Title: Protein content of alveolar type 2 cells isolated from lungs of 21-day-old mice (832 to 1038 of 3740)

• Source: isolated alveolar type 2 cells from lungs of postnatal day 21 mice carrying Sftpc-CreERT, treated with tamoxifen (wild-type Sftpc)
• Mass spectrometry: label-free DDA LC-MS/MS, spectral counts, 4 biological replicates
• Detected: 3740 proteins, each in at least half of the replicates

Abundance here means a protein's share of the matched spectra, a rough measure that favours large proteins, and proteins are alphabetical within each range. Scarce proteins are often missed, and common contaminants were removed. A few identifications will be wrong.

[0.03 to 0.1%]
{"gene": "Abce1", "protein": "ATP-binding cassette sub-family E member 1"}
{"gene": "Acadsb", "protein": "Short/branched chain specific acyl-CoA dehydrogenase, mitochondrial"}
{"gene": "Acss2", "protein": "Acetyl-coenzyme A synthetase, cytoplasmic"}
{"gene": "Actr2", "protein": "Actin-related protein 2"}
{"gene": "Add1", "protein": "Alpha-adducin"}
{"gene": "Adh7", "protein": "All-trans-retinol dehydrogenase [NAD(+)] ADH7"}
{"gene": "Ager", "protein": "Advanced glycosylation end product-specific receptor"}
{"gene": "Ak2", "protein": "Adenylate kinase 2, mitochondrial"}
{"gene": "Akr1b8", "protein": "Aldose reductase-related protein 2"}
{"gene": "Api5", "protein": "Apoptosis inhibitor 5"}
{"gene": "Appl2", "protein": "DCC-interacting protein 13-beta"}
{"gene": "Arfgap2", "protein": "ADP-ribosylation factor GTPase-activating protein 2"}
{"gene": "Asl", "protein": "Argininosuccinate lyase"}
{"gene": "Atp5pf", "protein": "ATP synthase peripheral stalk subunit F6, mitochondrial"}
{"gene": "Atxn10", "protein": "Ataxin-10"}
{"gene": "Baiap2l1", "protein": "BAR/IMD domain-containing adapter protein 2-like 1"}
{"gene": "Bcam", "protein": "Basal cell adhesion molecule"}
{"gene": "Bcat2", "protein": "Branched-chain-amino-acid aminotransferase, mitochondrial"}
{"gene": "Bzw1", "protein": "eIF5-mimic protein 2"}
{"gene": "Ca2", "protein": "Carbonic anhydrase 2"}
{"gene": "Cab39", "protein": "Calcium-binding protein 39"}
{"gene": "Capn2", "protein": "Calpain-2 catalytic subunit"}
{"gene": "Cav1", "protein": "Caveolin-1"}
{"gene": "Ccdc47", "protein": "PAT complex subunit CCDC47"}
{"gene": "Cisd1", "protein": "CDGSH iron-sulfur domain-containing protein 1"}
{"gene": "Cobll1", "protein": "Cordon-bleu protein-like 1"}
{"gene": "Copg2", "protein": "Coatomer subunit gamma-2"}
{"gene": "Coro1b", "protein": "Coronin-1B"}
{"gene": "Cpsf6", "protein": "Cleavage and polyadenylation specificity factor subunit 6"}
{"gene": "Csde1", "protein": "Cold shock domain-containing protein E1"}
{"gene": "Cul3", "protein": "Cullin-3"}
{"gene": "Cyb5b", "protein": "Cytochrome b5 type B"}
{"gene": "Ddx46", "protein": "Probable ATP-dependent RNA helicase DDX46"}
{"gene": "Decr1", "protein": "2,4-dienoyl-CoA reductase [(3E)-enoyl-CoA-producing], mitochondrial"}
{"gene": "Dhrs4", "protein": "Dehydrogenase/reductase SDR family member 4"}
{"gene": "Dlg1", "protein": "Disks large homolog 1"}
{"gene": "Dpysl3", "protein": "Dihydropyrimidinase-related protein 3"}
{"gene": "Eef1d", "protein": "Elongation factor 1-delta"}
{"gene": "Eif3d", "protein": "Eukaryotic translation initiation factor 3 subunit D"}
{"gene": "Eif3i", "protein": "Eukaryotic translation initiation factor 3 subunit I"}
{"gene": "Emb", "protein": "Embigin"}
{"gene": "Erp44", "protein": "Endoplasmic reticulum resident protein 44"}
{"gene": "Esd", "protein": "S-formylglutathione hydrolase"}
{"gene": "Faf2", "protein": "FAS-associated factor 2"}
{"gene": "Flot1", "protein": "Flotillin-1"}
{"gene": "Fubp3", "protein": "K Homology domain-containing protein"}
{"gene": "Gatd3", "protein": "Glutamine amidotransferase-like class 1 domain-containing protein 3, mitochondrial"}
{"gene": "Gk", "protein": "Glycerol kinase"}
{"gene": "Gpx1", "protein": "Glutathione peroxidase 1"}
{"gene": "Hdac1", "protein": "Histone deacetylase 1"}
{"gene": "Hmgb2", "protein": "High mobility group protein B2"}
{"gene": "Hsd17b11", "protein": "Estradiol 17-beta-dehydrogenase 11"}
{"gene": "Ift81", "protein": "Intraflagellar transport protein 81 homolog"}
{"gene": "Igf2bp2", "protein": "Insulin-like growth factor 2 mRNA-binding protein 2"}
{"gene": "Ilf2", "protein": "Interleukin enhancer-binding factor 2"}
{"gene": "Impa1", "protein": "Inositol monophosphatase 1"}
{"gene": "Iqgap2", "protein": "Ras GTPase-activating-like protein IQGAP2"}
{"gene": "Itga3", "protein": "Integrin alpha-3"}
{"gene": "Lrp2", "protein": "Low-density lipoprotein receptor-related protein 2"}
{"gene": "Lrrc45", "protein": "Leucine-rich repeat-containing protein 45"}
{"gene": "Lrrc59", "protein": "Leucine-rich repeat-containing protein 59"}
{"gene": "Mecp2", "protein": "Methyl-CpG-binding protein 2"}
{"gene": "Mia3", "protein": "Transport and Golgi organization protein 1 homolog"}
{"gene": "Mpst", "protein": "3-mercaptopyruvate sulfurtransferase"}
{"gene": "Mtch2", "protein": "Mitochondrial carrier homolog 2"}
{"gene": "Mtrex", "protein": "Exosome RNA helicase MTR4"}
{"gene": "Mybbp1a", "protein": "Myb-binding protein 1A"}
{"gene": "Myo1e", "protein": "Unconventional myosin-Ie"}
{"gene": "Naga", "protein": "Alpha-N-acetylgalactosaminidase"}
{"gene": "Nars1", "protein": "Asparagine--tRNA ligase, cytoplasmic"}
{"gene": "Ndufa10", "protein": "NADH dehydrogenase [ubiquinone] 1 alpha subcomplex subunit 10, mitochondrial"}
{"gene": "Ndufa9", "protein": "NADH dehydrogenase [ubiquinone] 1 alpha subcomplex subunit 9, mitochondrial"}
{"gene": "Nherf2", "protein": "Na(+)/H(+) exchange regulatory cofactor NHE-RF2"}
{"gene": "Nipsnap2", "protein": "Protein NipSnap homolog 2"}
{"gene": "Nnt", "protein": "NAD(P) transhydrogenase, mitochondrial"}
{"gene": "Nup155", "protein": "Nuclear pore complex protein Nup155"}
{"gene": "Pcnt", "protein": "Pericentrin"}
{"gene": "Pcyox1", "protein": "Prenylcysteine oxidase 1"}
{"gene": "Pfas", "protein": "Phosphoribosylformylglycinamidine synthase"}
{"gene": "Ppa1", "protein": "Inorganic pyrophosphatase"}
{"gene": "Ppid", "protein": "Peptidyl-prolyl cis-trans isomerase D"}
{"gene": "Ppm1g", "protein": "Protein phosphatase 1G"}
{"gene": "Ppp1r7", "protein": "Protein phosphatase 1 regulatory subunit 7"}
{"gene": "Ppp3ca", "protein": "Protein phosphatase 3 catalytic subunit alpha"}
{"gene": "Ppp5c", "protein": "Serine/threonine-protein phosphatase 5"}
{"gene": "Prdx2", "protein": "Peroxiredoxin-2"}
{"gene": "Prkar1a", "protein": "cAMP-dependent protein kinase type I-alpha regulatory subunit"}
{"gene": "Psma4", "protein": "Proteasome subunit alpha type-4"}
{"gene": "Psmb1", "protein": "Proteasome subunit beta type-1"}
{"gene": "Psmb2", "protein": "Proteasome subunit beta type-2"}
{"gene": "Psmb4", "protein": "Proteasome subunit beta type-4"}
{"gene": "Psmb5", "protein": "Proteasome subunit beta type-5"}
{"gene": "Psmc3", "protein": "26S proteasome regulatory subunit 6A"}
{"gene": "Psmd12", "protein": "26S proteasome non-ATPase regulatory subunit 12"}
{"gene": "Psmd5", "protein": "26S proteasome non-ATPase regulatory subunit 5"}
{"gene": "Purb", "protein": "Transcriptional regulator protein Pur-beta"}
{"gene": "Rab27b", "protein": "Ras-related protein Rab-27B"}
{"gene": "Rad23b", "protein": "UV excision repair protein RAD23 homolog B"}
{"gene": "Rbm3", "protein": "RNA-binding protein 3"}
{"gene": "Rnpep", "protein": "Aminopeptidase B"}
{"gene": "Rpl12", "protein": "Large ribosomal subunit protein uL11"}
{"gene": "Rpl27a", "protein": "Large ribosomal subunit protein uL15"}
{"gene": "Rpl30", "protein": "Large ribosomal subunit protein eL30"}
{"gene": "Rplp0", "protein": "Large ribosomal subunit protein uL10"}
{"gene": "Rps20", "protein": "Small ribosomal subunit protein uS10"}
{"gene": "Sarnp", "protein": "SAP domain-containing ribonucleoprotein"}
{"gene": "Sf1", "protein": "Splicing factor 1"}
{"gene": "Sftpa1", "protein": "Pulmonary surfactant-associated protein A"}
{"gene": "Slc25a1", "protein": "Tricarboxylate transport protein, mitochondrial"}
{"gene": "Slc25a12", "protein": "Electrogenic aspartate/glutamate antiporter SLC25A12, mitochondrial"}
{"gene": "Slc34a2", "protein": "Sodium-dependent phosphate transport protein 2B"}
{"gene": "Smu1", "protein": "WD40 repeat-containing protein SMU1"}
{"gene": "Srp54", "protein": "Signal recognition particle subunit SRP54"}
{"gene": "Srp68", "protein": "Signal recognition particle subunit SRP68"}
{"gene": "Srsf4", "protein": "Serine/arginine-rich splicing factor 4"}
{"gene": "Stt3a", "protein": "Dolichyl-diphosphooligosaccharide--protein glycosyltransferase subunit STT3A"}
{"gene": "Sugt1", "protein": "Protein SGT1 homolog"}
{"gene": "Taok3", "protein": "Serine/threonine-protein kinase TAO3"}
{"gene": "Tcerg1", "protein": "Transcription elongation regulator 1"}
{"gene": "Tecr", "protein": "Very-long-chain enoyl-CoA reductase"}
{"gene": "Tmed10", "protein": "Transmembrane emp24 domain-containing protein 10"}
{"gene": "Tor1aip1", "protein": "Torsin-1A-interacting protein 1"}
{"gene": "Txnl1", "protein": "Thioredoxin-like protein 1"}
{"gene": "Ube2v2", "protein": "Ubiquitin-conjugating enzyme E2 variant 2"}
{"gene": "Ugp2", "protein": "UTP--glucose-1-phosphate uridylyltransferase"}
{"gene": "Uqcrb", "protein": "Cytochrome b-c1 complex subunit 7"}
{"gene": "Vat1", "protein": "Synaptic vesicle membrane protein VAT-1 homolog"}
{"gene": "Wfdc2", "protein": "WAP four-disulfide core domain protein 2"}
{"gene": "Ywhab", "protein": "14-3-3 protein beta/alpha"}

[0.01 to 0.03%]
{"gene_name": "Acad10", "description": "Acyl-CoA dehydrogenase family member 10"}
{"gene_name": "Acot13", "description": "Acyl-coenzyme A thioesterase 13"}
{"gene_name": "Adss2", "description": "Adenylosuccinate synthetase isozyme 2"}
{"gene_name": "Afg3l2", "description": "Mitochondrial inner membrane m-AAA protease component AFG3L2"}
{"gene_name": "Akr7a2", "description": "Aflatoxin B1 aldehyde reductase member 2"}
{"gene_name": "Arfip1", "description": "Arfaptin-1"}
{"gene_name": "Atp5me", "description": "ATP synthase F(0) complex subunit e, mitochondrial"}
{"gene_name": "Atp6v1h", "description": "V-type proton ATPase subunit H"}
{"gene_name": "Auh", "description": "Methylglutaconyl-CoA hydratase, mitochondrial"}
{"gene_name": "Bclaf1", "description": "Bcl-2-associated transcription factor 1"}
{"gene_name": "Capns1", "description": "Calpain small subunit 1"}
{"gene_name": "Capza2", "description": "F-actin-capping protein subunit alpha-2"}
{"gene_name": "Cdc37", "description": "Hsp90 co-chaperone Cdc37"}
{"gene_name": "Cenpv", "description": "Centromere protein V"}
{"gene_name": "Chia", "description": "Acidic mammalian chitinase"}
{"gene_name": "Cmas", "description": "N-acylneuraminate cytidylyltransferase"}
{"gene_name": "Cnpy2", "description": "Protein canopy homolog 2"}
{"gene_name": "Cotl1", "description": "Coactosin-like protein"}
{"gene_name": "Cox6c", "description": "Cytochrome c oxidase subunit 6C"}
{"gene_name": "Ctsb", "description": "Cathepsin B"}
{"gene_name": "Cul1", "description": "Cullin-1"}
{"gene_name": "Cul5", "description": "Cullin-5"}
{"gene_name": "Cyb5a", "description": "Cytochrome b5"}
{"gene_name": "Ddx6", "description": "Probable ATP-dependent RNA helicase DDX6"}
{"gene_name": "Gars1", "description": "Glycine--tRNA ligase"}
{"gene_name": "Grhpr", "description": "Glyoxylate reductase/hydroxypyruvate reductase"}
{"gene_name": "H2-D1", "description": "H-2 class I histocompatibility antigen, D-B alpha chain"}
{"gene_name": "Hacd3", "description": "Very-long-chain (3R)-3-hydroxyacyl-CoA dehydratase 3"}
{"gene_name": "Hibadh", "description": "3-hydroxyisobutyrate dehydrogenase, mitochondrial"}
{"gene_name": "Hk2", "description": "Hexokinase-2"}
{"gene_name": "Hmgcs2", "description": "Hydroxymethylglutaryl-CoA synthase, mitochondrial"}
{"gene_name": "Hsd17b12", "description": "Very-long-chain 3-oxoacyl-CoA reductase"}
{"gene_name": "Idh3b", "description": "Isocitrate dehydrogenase"}
{"gene_name": "Igf2r", "description": "Cation-independent mannose-6-phosphate receptor"}
{"gene_name": "Itpr3", "description": "Inositol 1,4,5-trisphosphate-gated calcium channel ITPR3"}
{"gene_name": "Khdrbs1", "description": "KH domain-containing, RNA-binding, signal transduction-associated protein 1"}
{"gene_name": "Lims1", "description": "LIM and senescent cell antigen-like-containing domain protein 1"}
{"gene_name": "Msra", "description": "Mitochondrial peptide methionine sulfoxide reductase"}
{"gene_name": "Myl12a", "description": "Myosin, light chain 12A, regulatory, non-sarcomeric"}
{"gene_name": "Nop58", "description": "Nucleolar protein 58"}
{"gene_name": "Nudt21", "description": "Cleavage and polyadenylation specificity factor subunit 5"}
{"gene_name": "Osbp", "description": "Oxysterol-binding protein 1"}
{"gene_name": "Pdhb", "description": "Pyruvate dehydrogenase E1 component subunit beta, mitochondrial"}
{"gene_name": "Pdlim2", "description": "PDZ and LIM domain protein 2"}
{"gene_name": "Polr2a", "description": "DNA-directed RNA polymerase II subunit RPB1"}
{"gene_name": "Pon1", "description": "Serum paraoxonase/arylesterase 1"}
{"gene_name": "Psmd9", "description": "26S proteasome non-ATPase regulatory subunit 9"}
{"gene_name": "Ptges3", "description": "Prostaglandin E synthase 3"}
{"gene_name": "Pura", "description": "Transcriptional activator protein Pur-alpha"}
{"gene_name": "Rab7a", "description": "Ras-related protein Rab-7a"}
{"gene_name": "Rhot1", "description": "Mitochondrial Rho GTPase 1"}
{"gene_name": "Rpl23a", "description": "Large ribosomal subunit protein uL23"}
{"gene_name": "Rpl35", "description": "Large ribosomal subunit protein uL29"}
{"gene_name": "Rpl35a", "description": "Large ribosomal subunit protein eL33"}
{"gene_name": "Rplp2", "description": "Large ribosomal subunit protein P2"}
{"gene_name": "Rps17", "description": "Small ribosomal subunit protein eS17"}
{"gene_name": "Sart1", "description": "U4/U6.U5 tri-snRNP-associated protein 1"}
{"gene_name": "Sec24c", "description": "SEC24 homolog C, COPII coat complex component"}
{"gene_name": "Sec24d", "description": "SEC24 homolog D, COPII coat complex component"}
{"gene_name": "Sec61a1", "description": "Protein transport protein Sec61 subunit alpha isoform 1"}
{"gene_name": "Slc3a2", "description": "Amino acid transporter heavy chain SLC3A2"}
{"gene_name": "Snrpb", "description": "Small nuclear ribonucleoprotein-associated protein B"}
{"gene_name": "Srsf2", "description": "Serine/arginine-rich splicing factor 2"}
{"gene_name": "St13", "description": "Hsc70-interacting protein"}
{"gene_name": "Tars1", "description": "Threonine--tRNA ligase 1, cytoplasmic"}
{"gene_name": "Tcea1", "description": "Transcription elongation factor A protein 1"}
{"gene_name": "Timm44", "description": "Mitochondrial import inner membrane translocase subunit TIM44"}
{"gene_name": "Tm9sf3", "description": "Transmembrane 9 superfamily member 3"}
{"gene_name": "Tnpo1", "description": "Transportin-1"}
{"gene_name": "Tns3", "description": "Tensin-3"}
{"gene_name": "Tpm2", "description": "Tropomyosin beta chain"}
{"gene_name": "Twf1", "description": "Twinfilin-1"}
{"gene_name": "Ubap2l", "description": "Ubiquitin-associated protein 2-like"}
{"gene_name": "Ufl1", "description": "E3 UFM1-protein ligase 1"}
{"gene_name": "Ugdh", "description": "UDP-glucose 6-dehydrogenase"}
{"gene_name": "Uqcrfs1", "description": "Cytochrome b-c1 complex subunit Rieske, mitochondrial"}
{"gene_name": "Uqcrq", "description": "Cytochrome b-c1 complex subunit 8"}
{"gene_name": "Xrn2", "description": "5'-3' exoribonuclease 2"}